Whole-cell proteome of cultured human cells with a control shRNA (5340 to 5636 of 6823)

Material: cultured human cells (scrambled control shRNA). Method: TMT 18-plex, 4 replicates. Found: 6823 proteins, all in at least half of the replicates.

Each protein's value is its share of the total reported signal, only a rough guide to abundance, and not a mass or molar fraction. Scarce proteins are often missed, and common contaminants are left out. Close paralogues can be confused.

* COG8 Conserved oligomeric Golgi complex subunit 8	2.2 ppm
* PICK1 PRKCA-binding protein	2.2 ppm
* RBM45 RNA-binding protein 45	2.2 ppm
* BBS2 BBSome complex member BBS2	2.2 ppm
* SEC14L2 SEC14-like protein 2	2.2 ppm
* CD81 CD81 antigen	2.2 ppm
* SURF6 Surfeit locus protein 6	2.2 ppm
* BMPR2 Bone morphogenetic protein receptor type-2	2.2 ppm
* WDR7 WD repeat-containing protein 7	2.2 ppm
* THOC6 THO complex subunit 6	2.2 ppm
* DTX3L E3 ubiquitin-protein ligase DTX3L	2.2 ppm
* HRH1 Histamine H1 receptor	2.2 ppm
* SERPINI1 Neuroserpin	2.2 ppm
* KCTD21 BTB/POZ domain-containing protein KCTD21	2.2 ppm
* CA2 Carbonic anhydrase 2	2.2 ppm
* PCMTD2 Protein-L-isoaspartate O-methyltransferase domain-containing protein 2	2.2 ppm
* CHPF Chondroitin sulfate synthase 2	2.2 ppm
* EFNB2 Ephrin-B2	2.2 ppm
* ERCC4 DNA repair endonuclease XPF	2.2 ppm
* TMCC3 Transmembrane and coiled-coil domain protein 3	2.2 ppm
* DDX60 Probable ATP-dependent RNA helicase DDX60	2.2 ppm
* SELENOK Selenoprotein K	2.2 ppm
* TTC28 Tetratricopeptide repeat protein 28	2.2 ppm
* SPRED1 Sprouty-related, EVH1 domain-containing protein 1	2.2 ppm
* AP1S2 AP-1 complex subunit sigma-2	2.2 ppm
* ASB6 Ankyrin repeat and SOCS box protein 6	2.2 ppm
* PEX1 Peroxisomal ATPase PEX1	2.2 ppm
* FBXW8 F-box/WD repeat-containing protein 8	2.2 ppm
* FPGS Folylpolyglutamate synthase, mitochondrial	2.1 ppm
* GTPBP10 GTP-binding protein 10	2.1 ppm
* SGTB Small glutamine-rich tetratricopeptide repeat-containing protein beta	2.1 ppm
* RASSF5 Ras association domain-containing protein 5	2.1 ppm
* UBE3D E3 ubiquitin-protein ligase E3D	2.1 ppm
* ZDHHC3 Palmitoyltransferase ZDHHC3	2.1 ppm
* C2CD2 C2 domain-containing protein 2	2.1 ppm
* SLC33A1 Acetyl-coenzyme A transporter 1	2.1 ppm
* MTERF4 Transcription termination factor 4, mitochondrial	2.1 ppm
* TRMT11 tRNA (guanine(10)-N(2))-methyltransferase TRMT11	2.1 ppm
* GSTCD Glutathione S-transferase C-terminal domain-containing protein	2.1 ppm
* TUT4 Terminal uridylyltransferase 4	2.1 ppm
* CMTM3 CKLF-like MARVEL transmembrane domain-containing protein 3	2.1 ppm
* FKBP1B Peptidyl-prolyl cis-trans isomerase FKBP1B	2.1 ppm
* PTAR1 Protein prenyltransferase alpha subunit repeat-containing protein 1	2.1 ppm
* FOXP4 Forkhead box protein P4	2.1 ppm
* TEAD1 Transcriptional enhancer factor TEF-1	2.1 ppm
* PAXBP1 PAX3- and PAX7-binding protein 1	2.1 ppm
* PGPEP1 Pyroglutamyl-peptidase 1	2.1 ppm
* POMK Protein O-mannose kinase	2.1 ppm
* CYBC1 Cytochrome b-245 chaperone 1	2.1 ppm
* LPCAT4 Lysophospholipid acyltransferase LPCAT4	2.1 ppm
* C4orf54 Uncharacterized protein C4orf54	2.1 ppm
* SLC37A4 Glucose-6-phosphate exchanger SLC37A4	2.1 ppm
* FBXW11 F-box/WD repeat-containing protein 11	2.1 ppm
* MRPS24 Small ribosomal subunit protein uS3m	2.1 ppm
* SMARCD3 SWI/SNF-related matrix-associated actin-dependent regulator of chromatin subfamily D member 3	2.1 ppm
* TK2 Thymidine kinase 2, mitochondrial	2.1 ppm
* CLASRP CLK4-associating serine/arginine rich protein	2.1 ppm
* PSEN2 Presenilin-2	2.1 ppm
* PHACTR4 Phosphatase and actin regulator 4	2.1 ppm
* CLSTN1 Calsyntenin-1	2.1 ppm
* MTERF3 Transcription termination factor 3, mitochondrial	2.1 ppm
* PTTG1 Securin	2.1 ppm
* RFT1 Man(5)GlcNAc(2)-PP-dolichol translocation protein RFT1	2.1 ppm
* CHEK2 Serine/threonine-protein kinase Chk2	2.1 ppm
* HLTF Helicase-like transcription factor	2.1 ppm
* COX16 Cytochrome c oxidase assembly protein COX16 homolog, mitochondrial	2.1 ppm
* CDCA3 Cell division cycle-associated protein 3	2.1 ppm
* VPS54 Vacuolar protein sorting-associated protein 54	2.1 ppm
* NTAQ1 Protein N-terminal glutamine amidohydrolase	2.1 ppm
* LRRC8A Volume-regulated anion channel subunit LRRC8A	2.1 ppm
* TFB1M Dimethyladenosine transferase 1, mitochondrial	2.1 ppm
* CXADR Coxsackievirus and adenovirus receptor	2.1 ppm
* METTL5 rRNA N(6)-adenosine-methyltransferase METTL5	2.1 ppm
* EMC9 ER membrane protein complex subunit 9	2.1 ppm
* ARL6IP4 ADP-ribosylation factor-like protein 6-interacting protein 4	2.1 ppm
* AGA N(4)-(beta-N-acetylglucosaminyl)-L-asparaginase	2.1 ppm
* ALKBH8 tRNA (carboxymethyluridine(34)-5-O)-methyltransferase ALKBH8	2.1 ppm
* WWTR1 WW domain-containing transcription regulator protein 1	2.1 ppm
* ZFAND6 AN1-type zinc finger protein 6	2.1 ppm
* PDE8B High affinity cAMP-specific and IBMX-insensitive 3',5'-cyclic phosphodiesterase 8B	2.1 ppm
* WWP1 NEDD4-like E3 ubiquitin-protein ligase WWP1	2.1 ppm
* OPHN1 Oligophrenin-1	2 ppm
* NOP14 Nucleolar protein 14	2 ppm
* RUNX2 Runt-related transcription factor 2	2 ppm
* MRPS14 Small ribosomal subunit protein uS14m	2 ppm
* ISCA1 Iron-sulfur cluster assembly 1 homolog, mitochondrial	2 ppm
* NT5DC2 5'-nucleotidase domain-containing protein 2	2 ppm
* CRYL1 Lambda-crystallin homolog	2 ppm
* BET1L BET1-like protein	2 ppm
* RBM34 RNA-binding protein 34	2 ppm
* MED24 Mediator of RNA polymerase II transcription subunit 24	2 ppm
* TNFRSF21 Tumor necrosis factor receptor superfamily member 21	2 ppm
* ABHD6 Monoacylglycerol lipase ABHD6	2 ppm
* RILPL1 RILP-like protein 1	2 ppm
* USP38 Ubiquitin carboxyl-terminal hydrolase 38	2 ppm
* TSEN54 tRNA-splicing endonuclease subunit Sen54	2 ppm
* TRIM34 E3 ubiquitin-protein ligase TRIM34	2 ppm
* YIF1B Protein YIF1B	2 ppm
* TMC6 Transmembrane channel-like protein 6	2 ppm
* MAGI3 Membrane-associated guanylate kinase, WW and PDZ domain-containing protein 3	2 ppm
* MARK1 Serine/threonine-protein kinase MARK1	2 ppm
* TDP2 Tyrosyl-DNA phosphodiesterase 2	2 ppm
* TNS1 Tensin-1	2 ppm
* SELENOT Thioredoxin reductase-like selenoprotein T	2 ppm
* ABTB1 Ankyrin repeat and BTB/POZ domain-containing protein 1	2 ppm
* UNC13B Protein unc-13 homolog B	2 ppm
* ZC3H8 Zinc finger CCCH domain-containing protein 8	2 ppm
* ZWILCH Protein zwilch homolog	2 ppm
* FBP2 Fructose-1,6-bisphosphatase isozyme 2	2 ppm
* DCP1B mRNA-decapping enzyme 1B	2 ppm
* SSBP2 Single-stranded DNA-binding protein 2	2 ppm
* STN1 CST complex subunit STN1	2 ppm
* SPC25 Kinetochore protein Spc25	2 ppm
* FBXL20 F-box/LRR-repeat protein 20	2 ppm
* LRP6 Low-density lipoprotein receptor-related protein 6	2 ppm
* ACBD7 Acyl-CoA-binding domain-containing protein 7	2 ppm
* PHF23 PHD finger protein 23	2 ppm
* CHKB Choline/ethanolamine kinase	2 ppm
* HMG20A High mobility group protein 20A	2 ppm
* ZNF148 Zinc finger protein 148	2 ppm
* MED25 Mediator of RNA polymerase II transcription subunit 25	2 ppm
* ING1 Inhibitor of growth protein 1	2 ppm
* FANCD2 Fanconi anemia group D2 protein	2 ppm
* OASL 2'-5'-oligoadenylate synthase-like protein	2 ppm
* TLK1 Serine/threonine-protein kinase tousled-like 1	2 ppm
* PEX13 Peroxisomal membrane protein PEX13	2 ppm
* INO80C INO80 complex subunit C	2 ppm
* SAMD4B Protein Smaug homolog 2	2 ppm
* TMEM161B Transmembrane protein 161B	2 ppm
* ITPKC Inositol-trisphosphate 3-kinase C	2 ppm
* RGL2 Ral guanine nucleotide dissociation stimulator-like 2	2 ppm
* HDHD3 Haloacid dehalogenase-like hydrolase domain-containing protein 3	2 ppm
* AP5S1 AP-5 complex subunit sigma-1	2 ppm
* KLHDC3 Kelch domain-containing protein 3	2 ppm
* C6orf136 Uncharacterized protein C6orf136	2 ppm
* BMPR1A Bone morphogenetic protein receptor type-1A	2 ppm
* LATS1 Serine/threonine-protein kinase LATS1	2 ppm
* TMBIM1 Protein lifeguard 3	1.9 ppm
* RFK Riboflavin kinase	1.9 ppm
* CDR2 Cerebellar degeneration-related protein 2	1.9 ppm
* CMIP C-Maf-inducing protein	1.9 ppm
* PPIL2 RING-type E3 ubiquitin-protein ligase PPIL2	1.9 ppm
* G0S2 G0/G1 switch protein 2	1.9 ppm
* COX18 Cytochrome c oxidase assembly protein COX18, mitochondrial	1.9 ppm
* DENND4C DENN domain-containing protein 4C	1.9 ppm
* KIAA1191 Putative monooxygenase p33MONOX	1.9 ppm
* ISG20 Interferon-stimulated gene 20 kDa protein	1.9 ppm
* C9orf72 Guanine nucleotide exchange factor C9orf72	1.9 ppm
* TSPAN15 Tetraspanin-15	1.9 ppm
* CBLB E3 ubiquitin-protein ligase CBL-B	1.9 ppm
* METTL17 Ribosome assembly protein METTL17, mitochondrial	1.9 ppm
* SKA1 SKA complex subunit 1	1.9 ppm
* DMXL1 DmX-like protein 1	1.9 ppm
* FBN1 Fibrillin-1	1.9 ppm
* MTSS2 Protein MTSS 2	1.9 ppm
* YTHDC2 3'-5' RNA helicase YTHDC2	1.9 ppm
* GAS2L1 GAS2-like protein 1	1.9 ppm
* TRIAP1 TP53-regulated inhibitor of apoptosis 1	1.9 ppm
* TMUB1 Transmembrane and ubiquitin-like domain-containing protein 1	1.9 ppm
* CMC4 Cx9C motif-containing protein 4	1.9 ppm
* BANP Protein BANP	1.9 ppm
* BSCL2 Seipin	1.9 ppm
* POLRMT DNA-directed RNA polymerase, mitochondrial	1.9 ppm
* WIZ Protein Wiz	1.9 ppm
* HLA-DRB1 HLA class II histocompatibility antigen, DRB1 beta chain	1.9 ppm
* ATRIP ATR-interacting protein	1.9 ppm
* SCYL3 Protein-associating with the carboxyl-terminal domain of ezrin	1.9 ppm
* DAB2 Disabled homolog 2	1.9 ppm
* TRABD TraB domain-containing protein	1.9 ppm
* TRIQK Triple QxxK/R motif-containing protein	1.9 ppm
* SCARB1 Scavenger receptor class B member 1	1.9 ppm
* RPS6KA5 Ribosomal protein S6 kinase alpha-5	1.9 ppm
* PLSCR3 Phospholipid scramblase 3	1.9 ppm
* SRBD1 S1 RNA-binding domain-containing protein 1	1.9 ppm
* CERCAM Inactive glycosyltransferase 25 family member 3	1.9 ppm
* DCUN1D4 DCN1-like protein 4	1.9 ppm
* ZNF414 Zinc finger protein 414	1.9 ppm
* C7orf25 UPF0415 protein C7orf25	1.9 ppm
* MIER3 Mesoderm induction early response protein 3	1.9 ppm
* UTP14C U3 small nucleolar RNA-associated protein 14 homolog C	1.8 ppm
* USP20 Ubiquitin carboxyl-terminal hydrolase 20	1.8 ppm
* TOX2 TOX high mobility group box family member 2	1.8 ppm
* DGAT1 Diacylglycerol O-acyltransferase 1	1.8 ppm
* IMP3 U3 small nucleolar ribonucleoprotein protein IMP3	1.8 ppm
* RASSF8 Ras association domain-containing protein 8	1.8 ppm
* DENND1A DENN domain-containing protein 1A	1.8 ppm
* CERS5 Ceramide synthase 5	1.8 ppm
* HSF2 Heat shock factor protein 2	1.8 ppm
* ZNRF2 E3 ubiquitin-protein ligase ZNRF2	1.8 ppm
* TEC Tyrosine-protein kinase Tec	1.8 ppm
* GOLGA7 Golgin subfamily A member 7	1.8 ppm
* POLD4 DNA polymerase delta subunit 4	1.8 ppm
* SSH2 Protein phosphatase Slingshot homolog 2	1.8 ppm
* TRIM5 Tripartite motif-containing protein 5	1.8 ppm
* CBLL1 E3 ubiquitin-protein ligase Hakai	1.8 ppm
* TBC1D22A TBC1 domain family member 22A	1.8 ppm
* SSBP4 Single-stranded DNA-binding protein 4	1.8 ppm
* CYP2U1 Cytochrome P450 2U1	1.8 ppm
* MED26 Mediator of RNA polymerase II transcription subunit 26	1.8 ppm
* CAV2 Caveolin-2	1.8 ppm
* INPP5B Type II inositol 1,4,5-trisphosphate 5-phosphatase	1.8 ppm
* GPATCH11 G patch domain-containing protein 11	1.8 ppm
* SHKBP1 SH3KBP1-binding protein 1	1.8 ppm
* GBA2 Non-lysosomal glucosylceramidase	1.8 ppm
* SDC4 Syndecan-4	1.8 ppm
* SASS6 Spindle assembly abnormal protein 6 homolog	1.8 ppm
* KDM4A Lysine-specific demethylase 4A	1.8 ppm
* PTX3 Pentraxin-related protein PTX3	1.8 ppm
* NDUFS5 NADH dehydrogenase [ubiquinone] iron-sulfur protein 5	1.8 ppm
* SUCO SUN domain-containing ossification factor	1.8 ppm
* PHF1 PHD finger protein 1	1.8 ppm
* NOL11 Nucleolar protein 11	1.8 ppm
* TAB2 TGF-beta-activated kinase 1 and MAP3K7-binding protein 2	1.8 ppm
* ZNF76 Zinc finger protein 76	1.8 ppm
* CEP170B Centrosomal protein of 170 kDa protein B	1.8 ppm
* RRN3 RNA polymerase I-specific transcription initiation factor RRN3	1.8 ppm
* ARNT Aryl hydrocarbon receptor nuclear translocator	1.8 ppm
* MCAT Malonyl-CoA-acyl carrier protein transacylase, mitochondrial	1.8 ppm
* DOLK Dolichol kinase	1.8 ppm
* UBE2L6 Ubiquitin/ISG15-conjugating enzyme E2 L6	1.8 ppm
* SFXN2 Sideroflexin-2	1.8 ppm
* SH2B3 SH2B adapter protein 3	1.8 ppm
* CHAF1B Chromatin assembly factor 1 subunit B	1.8 ppm
* BUD13 BUD13 homolog	1.7 ppm
* REXO4 RNA exonuclease 4	1.7 ppm
* DPY19L1 Protein C-mannosyl-transferase DPY19L1	1.7 ppm
* HSD17B8 (3R)-3-hydroxyacyl-CoA dehydrogenase	1.7 ppm
* KXD1 KxDL motif-containing protein 1	1.7 ppm
* MTNAP1 Mitochondrial nucleoid-associated protein 1	1.7 ppm
* BTN3A1 Butyrophilin subfamily 3 member A1	1.7 ppm
* MGAT4B Alpha-1,3-mannosyl-glycoprotein 4-beta-N-acetylglucosaminyltransferase B	1.7 ppm
* BTBD2 BTB/POZ domain-containing protein 2	1.7 ppm
* TLCD1 TLC domain-containing protein 1	1.7 ppm
* NACC1 Nucleus accumbens-associated protein 1	1.7 ppm
* SYTL2 Synaptotagmin-like protein 2	1.7 ppm
* UQCR10 Cytochrome b-c1 complex subunit 9	1.7 ppm
* ICAM5 Intercellular adhesion molecule 5	1.7 ppm
* DDR1 Epithelial discoidin domain-containing receptor 1	1.7 ppm
* NAPEPLD N-acyl-phosphatidylethanolamine-hydrolyzing phospholipase D	1.7 ppm
* CIC Protein capicua homolog	1.7 ppm
* MERTK Tyrosine-protein kinase Mer	1.7 ppm
* KDM4B Lysine-specific demethylase 4B	1.7 ppm
* RUNX1 Runt-related transcription factor 1	1.7 ppm
* CGRRF1 Cell growth regulator with RING finger domain protein 1	1.7 ppm
* NDUFB9 NADH dehydrogenase [ubiquinone] 1 beta subcomplex subunit 9	1.7 ppm
* CMC1 COX assembly mitochondrial protein homolog	1.7 ppm
* CUSTOS Protein CUSTOS	1.7 ppm
* FRMD4A FERM domain-containing protein 4A	1.7 ppm
* PARD3B Partitioning defective 3 homolog B	1.7 ppm
* XYLB Xylulose kinase	1.7 ppm
* CCRL2 C-C chemokine receptor-like 2	1.7 ppm
* UTP14A U3 small nucleolar RNA-associated protein 14 homolog A	1.7 ppm
* DMAC2L ATP synthase subunit s, mitochondrial	1.7 ppm
* CCDC127 Coiled-coil domain-containing protein 127	1.7 ppm
* ATP9B Probable phospholipid-transporting ATPase IIB	1.7 ppm
* SNIP1 Smad nuclear-interacting protein 1	1.7 ppm
* ZC3H12C Probable ribonuclease ZC3H12C	1.7 ppm
* NDUFAF8 NADH dehydrogenase [ubiquinone] 1 alpha subcomplex assembly factor 8	1.7 ppm
* WWP2 NEDD4-like E3 ubiquitin-protein ligase WWP2	1.7 ppm
* POLR1D DNA-directed RNA polymerases I and III subunit RPAC2	1.7 ppm
* MICB MHC class I polypeptide-related sequence B	1.7 ppm
* DERL2 Derlin-2	1.7 ppm
* SMYD4 Protein-lysine N-methyltransferase SMYD4	1.7 ppm
* C3 Complement C3	1.7 ppm
* GALK2 N-acetylgalactosamine kinase	1.7 ppm
* GTF3C3 General transcription factor 3C polypeptide 3	1.7 ppm
* CDAN1 Codanin-1	1.7 ppm
* TBC1D22B TBC1 domain family member 22B	1.7 ppm
* ACAD10 Acyl-CoA dehydrogenase family member 10	1.7 ppm
* PTDSS2 Phosphatidylserine synthase 2	1.7 ppm
* PRIM2 DNA primase large subunit	1.7 ppm
* ABI2 Abl interactor 2	1.7 ppm
* ZNF768 Zinc finger protein 768	1.7 ppm
* PMAIP1 Phorbol-12-myristate-13-acetate-induced protein 1	1.6 ppm
* RRAD GTP-binding protein RAD	1.6 ppm
* RAPGEF1 Rap guanine nucleotide exchange factor 1	1.6 ppm
* BTN3A2 Butyrophilin subfamily 3 member A2	1.6 ppm
* MED27 Mediator of RNA polymerase II transcription subunit 27	1.6 ppm
* CDK5RAP2 CDK5 regulatory subunit-associated protein 2	1.6 ppm
* FAM234A Protein FAM234A	1.6 ppm
* ANKZF1 tRNA endonuclease ANKZF1	1.6 ppm
* PRR11 Proline-rich protein 11	1.6 ppm
* NOP9 Nucleolar protein 9	1.6 ppm
* SPPL2B Signal peptide peptidase-like 2B	1.6 ppm
* ADGRL2 Adhesion G protein-coupled receptor L2	1.6 ppm
* YAE1 Protein YAE1 homolog	1.6 ppm
* AKAP1 A-kinase anchor protein 1, mitochondrial	1.6 ppm
* PKD2 Polycystin-2	1.6 ppm
* TRAF7 E3 ubiquitin-protein ligase TRAF7	1.6 ppm
* ANKRD1 Ankyrin repeat domain-containing protein 1	1.6 ppm
* CCZ1B Vacuolar fusion protein CCZ1 homolog B	1.6 ppm
* DDX52 Probable ATP-dependent RNA helicase DDX52	1.6 ppm
* TMEM209 Transmembrane protein 209	1.6 ppm
* TOPORS E3 ubiquitin-protein ligase Topors	1.6 ppm
* FOXO3 Forkhead box protein O3	1.6 ppm
* EXD2 Exonuclease 3'-5' domain-containing protein 2	1.6 ppm
* NOCT Nocturnin	1.6 ppm